Drosophila melanogaster Carboxypeptidase (CG4572-RC)

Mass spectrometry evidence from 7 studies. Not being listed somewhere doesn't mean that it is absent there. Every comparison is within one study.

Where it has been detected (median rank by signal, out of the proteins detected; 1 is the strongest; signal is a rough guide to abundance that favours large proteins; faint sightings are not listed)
testis  #720 of 5700 (1 study)
head  #840 of 5300 (1 study)
midgut  #530 of 1900 (2 studies, 500 to 560)
S2 cells (Drosophila melanogaster with Cricket paralysis virus)  #480 of 1400 (1 study)
S2 cells  #520 of 1400 (1 study)
embryo  #600 of 1600 (1 study)
S2R+ cells  #1500 of 4200 (1 study)

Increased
0 h RPF vs -4 h RPF — midguts of w1118 Drosophila melanogaster animals — 1.6-fold (n=4)